Rattus norvegicus Slc4a3 Anion exchange protein 3

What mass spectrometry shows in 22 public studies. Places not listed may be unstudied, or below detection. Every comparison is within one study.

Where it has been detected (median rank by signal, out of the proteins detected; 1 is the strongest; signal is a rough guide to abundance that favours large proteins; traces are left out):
• lateral septum: no. 1700 of 3800 (1 study)
• heart: no. 2400 of 6400 (3 studies, 1900 to 3600)
• hippocampus: no. 2900 of 8500 (2 studies, 2600 to 3200)
• nucleus accumbens: no. 2400 of 5900 (2 studies, 1800 to 3000)
• brain: no. 2400 of 5500 (2 studies, 1400 to 3500)
• cerebellar white matter: no. 2300 of 4900 (1 study)
• left ventricle: no. 2900 of 5400 (1 study)
• neurointermediate lobe of pituitary: no. 3500 of 7400 (2 studies, 3100 to 3900)
• heart left ventricle: no. 2700 of 3900 (1 study)
• spinal cord: no. 3600 of 6200 (3 studies, 2900 to 4200)
• cerebellum molecular layer: no. 3300 of 5100 (1 study)
• medial amygdala: no. 3100 of 4500 (1 study)
• frontal cortex: no. 3800 of 5800 (2 studies, 3200 to 4400)

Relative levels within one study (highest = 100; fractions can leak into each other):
• left ventricle 100, left atrium 26, right ventricle 22, right atrium 16

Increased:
• 1 day of differentiation vs undifferentiated myoblasts, in membrane-enriched fraction of rat L6 myoblast cell line differentiated into myotubes: 1.6-fold (n=3)
• 3 days of differentiation vs undifferentiated myoblasts, in membrane-enriched fraction of rat L6 myoblast cell line differentiated into myotubes: 2.1-fold (n=3)
• 7-day myotubes vs undifferentiated myoblasts, in membrane-enriched fraction of rat L6 myoblast cell line differentiated into myotubes: 3.2-fold (n=3)

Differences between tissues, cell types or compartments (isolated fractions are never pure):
• left atrium vs left ventricle, in heart tissue of rats: 3.9-fold lower (n=3)